Methylthioribulose-1-phosphate dehydratase (Apip) in Mus musculus (entries 1 to 152 of 304)

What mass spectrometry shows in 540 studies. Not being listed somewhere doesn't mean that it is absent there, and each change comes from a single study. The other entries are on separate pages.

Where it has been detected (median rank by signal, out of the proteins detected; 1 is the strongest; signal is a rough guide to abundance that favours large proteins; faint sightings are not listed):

- cancer-associated fibroblasts: rank 430 of 5500 (1 study)
- right atrium: rank 840 of 5500 (2 studies, 590 to 1100)
- left atrium: rank 840 of 5300 (2 studies, 610 to 1100)
- spermatocytes: rank 1000 of 7000 (1 study)
- round spermatids: rank 1000 of 6100 (2 studies, 980 to 1000)
- pluripotent stem cells: rank 1100 of 7000 (1 study)
- right ventricle: rank 930 of 4800 (4 studies, 640 to 1100)
- preMegE bone marrow progenitors: rank 970 of 4200 (1 study)
- left ventricle: rank 1000 of 4700 (6 studies, 630 to 1400)
- peritoneal macrophages: rank 1200 of 6800 (1 study)
- soleus muscle: rank 1000 of 4500 (6 studies, 910 to 1700)
- E0771 cells: rank 1200 of 6000 (1 study)
- calvarial osteoblasts: rank 1100 of 4800 (1 study)
- blood progenitor cells: rank 1500 of 8300 (1 study)
- heart left ventricle: rank 870 of 2900 (7 studies, 620 to 2200)
- heart: rank 1000 of 3900 (29 studies, middle half 630 to 1400)
- gonadal adipose tissue: rank 1300 of 6400 (1 study)
- preCFU-E bone marrow progenitors: rank 1100 of 4400 (1 study)
- heart infarct border zone: rank 940 of 2900 (1 study)
- primary myoblasts: rank 1400 of 6000 (1 study)
- brown adipose tissue: rank 1200 of 4500 (10 studies, middle half 950 to 1400)
- subcutaneous white adipose tissue: rank 1400 of 6100 (3 studies, 1300 to 1500)
- MutuDC cells: rank 1400 of 6400 (1 study)
- epididymal white adipose tissue: rank 1200 of 4800 (5 studies, 850 to 1600)
- rectus femoris muscle: rank 950 of 2700 (1 study)
- visceral adipose tissue: rank 1500 of 6300 (2 studies, 1100 to 1800)
- subcutaneous adipose tissue: rank 1500 of 6200 (2 studies, 1100 to 1800)
- forearm bone: rank 1500 of 6400 (1 study)
- pelvis: rank 1500 of 6100 (1 study)
- spermatogonia: rank 1500 of 5900 (2 studies, 1300 to 1700)
- cultured microglia: rank 1600 of 7000 (1 study)
- IMG microglial cells: rank 1700 of 7700 (2 studies, 1300 to 2200)
- spleen: rank 1600 of 6600 (11 studies, middle half 1400 to 2600)
- B cells: rank 1600 of 6000 (3 studies, 1500 to 2300)
- kidney glomerulus: rank 1900 of 8800 (1 study)
- pancreatic epithelial cells: rank 1500 of 5400 (1 study)
- microglia: rank 1500 of 5600 (10 studies, middle half 1400 to 1600)
- activated splenocytes: rank 1400 of 5000 (1 study)
- small cell lung cancer cells: rank 1500 of 5700 (1 study)
- embryo head: rank 1800 of 7400 (1 study)
- cardiomyocytes: rank 820 of 1600 (4 studies, 630 to 1200)
- tibialis anterior muscle: rank 1000 of 2400 (2 studies, 950 to 1100)
- lung fibroblasts: rank 1800 of 7100 (1 study)
- astrocytes: rank 1700 of 6800 (2 studies, 1300 to 2200)
- marginal zone B cells: rank 1500 of 4900 (1 study)
- splenic marginal zone B cells: rank 1500 of 4900 (1 study)
- diaphragm: rank 1700 of 6100 (1 study)
- cortical GFP-negative cells: rank 1300 of 3900 (2 studies, 1200 to 1500)
- ovary: rank 1800 of 6900 (2 studies, 1400 to 2100)
- reprogrammed hepatocytes: rank 1400 of 3800 (1 study)
- muscle: rank 1300 of 3500 (2 studies, 1100 to 1400)
- skeletal muscle: rank 1300 of 3500 (14 studies, middle half 1100 to 1800)
- lens fiber cells: rank 1100 of 2300 (1 study)
- quadriceps muscle: rank 1200 of 3100 (3 studies, 1100 to 1700)
- gastrocnemius muscle: rank 1400 of 3800 (4 studies, 770 to 1500)
- calvaria: rank 1500 of 4600 (1 study)
- femur: rank 1800 of 6200 (1 study)
- γδT17 cells: rank 1800 of 6100 (1 study)
- AML12 cells: rank 1500 of 4100 (3 studies, 970 to 1900)
- ML-1 cells: rank 1900 of 7000 (1 study)
- peripheral nerve: rank 1200 of 2900 (1 study)
- testis: rank 1800 of 5900 (7 studies, 1200 to 2400)
- lung: rank 1800 of 6300 (15 studies, middle half 1500 to 2400)
- mIMCD-3 cells: rank 1700 of 5100 (2 studies, 1500 to 1800)
- midbrain: rank 1700 of 5100 (1 study)
- sublingual gland: rank 1500 of 3900 (1 study)
- alveolar type 2 cells: rank 1400 of 3700 (1 study)
- skin fibroblasts: rank 1700 of 5400 (1 study)
- thoracic aorta: rank 2200 of 7900 (1 study)
- bone marrow neutrophils: rank 1500 of 3700 (2 studies, 1400 to 1500)
- prostate: rank 1400 of 3100 (2 studies, 1200 to 1500)
- blood plasma: rank 1200 of 2400 (1 study)
- activated B cells: rank 2200 of 7800 (2 studies, 1500 to 2900)
- bone marrow monocytes: rank 1600 of 4100 (1 study)
- muscle stem cells: rank 1900 of 5900 (2 studies, 1400 to 2400)
- iKras PDAC cells: rank 1800 of 5100 (1 study)
- spleen B cells: rank 2000 of 5900 (2 studies, 1600 to 2300)
- C2C12 cells: rank 2000 of 6100 (2 studies, 1800 to 2200)
- osteoclasts: rank 1500 of 3400 (1 study)
- preosteoclasts: rank 1900 of 5600 (1 study)
- tenocytes: rank 2000 of 6200 (1 study)
- pancreas: rank 2200 of 7400 (2 studies, 2100 to 2400)
- immortalized bone marrow-derived macrophages: rank 1700 of 4400 (5 studies, 1100 to 2000)
- neocortex: rank 1900 of 5100 (1 study)
- liver: rank 1900 of 5200 (75 studies, middle half 1600 to 2300)
- bone marrow-derived macrophages: rank 2000 of 5600 (10 studies, middle half 1600 to 2800)
- thymus: rank 2400 of 7800 (3 studies, 1800 to 3800)
- pancreatic cancer cells: rank 2300 of 7100 (1 study)
- gonadal white adipocytes: rank 2400 of 7600 (1 study)
- somites: rank 2400 of 7500 (1 study)
- CGR8 cells: rank 2100 of 6000 (1 study)
- B16 cells: rank 2000 of 5600 (1 study)
- T cells: rank 2100 of 6100 (3 studies, 1700 to 3400)
- stomach: rank 2400 of 7700 (3 studies, 2400 to 3100)
- Hoxb8-derived macrophages: rank 2000 of 5100 (2 studies, 1600 to 2300)
- Hoxb8-derived neutrophils: rank 1700 of 3900 (1 study)
- bEnd.3 cells: rank 2000 of 5300 (2 studies, 1700 to 2300)
- embryonic fibroblasts: rank 2200 of 6400 (21 studies, middle half 1800 to 2600)
- inhibitory forebrain neurons: rank 1700 of 3800 (1 study)
- B16-F10 cells: rank 2400 of 7400 (1 study)
- late 1-cell embryo: rank 2000 of 5200 (2 studies, 1600 to 2400)
- late 2-cell embryo: rank 2000 of 5200 (2 studies, 1500 to 2500)
- morula: rank 1800 of 4300 (2 studies, 1600 to 2100)
- lineage-negative bone marrow cells: rank 1800 of 4000 (1 study)
- lens: rank 1500 of 3100 (2 studies, 1000 to 2100)
- aortic root: rank 1400 of 2400 (1 study)
- brain endothelial cells: rank 2000 of 4900 (4 studies, 1900 to 2300)
- cardiac outflow tract: rank 2200 of 6200 (1 study)
- RAW264.7 cells (Mus musculus with Streptococcus suis): rank 1500 of 2800 (1 study)
- oocytes and preimplantation embryos: rank 1500 of 2600 (1 study)
- Hoxb8 progenitor cells: rank 2000 of 4800 (1 study)
- MPC3 cells: rank 1400 of 2500 (1 study)
- kidney: rank 2200 of 5700 (21 studies, middle half 1800 to 2900)
- splenic red pulp macrophages: rank 2300 of 6400 (1 study)
- C2C12 myotubes: rank 2100 of 5400 (2 studies, 1400 to 2800)
- Hepa 1-6 cells: rank 2300 of 6100 (2 studies, 2000 to 2500)
- head: rank 2200 of 5800 (1 study)
- bone marrow: rank 2300 of 6200 (3 studies, 1600 to 2400)
- MII oocytes: rank 2100 of 5200 (2 studies, 1600 to 2600)
- jejunum: rank 2200 of 5400 (3 studies, 2100 to 2300)
- aorta: rank 2000 of 4400 (3 studies, 1400 to 2700)
- peritoneal exudate cells: rank 2100 of 4700 (1 study)
- dorsal root ganglion: rank 2700 of 7900 (3 studies, 2600 to 3000)
- glomerulus: rank 2300 of 6100 (3 studies, 1200 to 3000)
- neural progenitor cells: rank 2100 of 4600 (2 studies, 1100 to 3000)
- Th2 cells: rank 2600 of 7200 (2 studies, 1900 to 3200)
- GT1-7 cells: rank 1800 of 3700 (1 study)
- reticulocytes: rank 1300 of 1900 (1 study)
- submandibular gland: rank 1900 of 3900 (1 study)
- lung adenocarcinoma cells: rank 2300 of 5500 (1 study)
- macrophages: rank 2300 of 5500 (2 studies, 1500 to 3000)
- anterior presomitic mesoderm: rank 2700 of 7500 (1 study)
- CD8+ T cells: rank 2500 of 6700 (11 studies, middle half 2100 to 3100)
- cerebrospinal fluid: rank 1600 of 2800 (1 study)
- blood myeloid cells: rank 2400 of 6000 (1 study)
- activated T cells: rank 1500 of 2300 (1 study)
- abscess interface (Mus musculus with Staphylococcus aureus): rank 1500 of 2200 (1 study)
- glomeruli: rank 3100 of 9700 (1 study)
- gastruloids: rank 2200 of 5000 (1 study)
- sciatic nerve: rank 2500 of 6400 (5 studies, 1900 to 3400)
- cytotoxic T cells: rank 2600 of 6600 (5 studies, 2100 to 2600)
- liver sinusoidal endothelial cells: rank 2600 of 6500 (1 study)
- lung tumor: rank 2300 of 5000 (2 studies, 1700 to 2800)
- pancreatic islets: rank 2700 of 7200 (4 studies, 2500 to 3400)
- retina: rank 2200 of 4600 (8 studies, middle half 2000 to 2500)
- forebrain: rank 2800 of 7600 (1 study)
- hippocampal neurons: rank 2800 of 7300 (2 studies, 1800 to 3700)
- cerebellum: rank 2500 of 6000 (7 studies, 1000 to 3700)
- BV-2 cells: rank 2500 of 6100 (4 studies, 1600 to 3700)
- MIN6 cells: rank 3000 of 8300 (1 study)
- skin: rank 1700 of 2700 (3 studies, 1300 to 2800)
- embryo: rank 2400 of 5400 (2 studies, 2200 to 2700)